LOC503505 Icarapin-like isoform X1, Apis mellifera

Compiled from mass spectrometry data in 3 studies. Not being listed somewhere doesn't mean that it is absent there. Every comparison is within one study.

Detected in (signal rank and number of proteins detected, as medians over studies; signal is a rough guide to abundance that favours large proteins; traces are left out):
venom: rank 18 of 450 (1 study)
whole body: rank 290 of 1700 (1 study)
sperm: rank 620 of 3400 (1 study)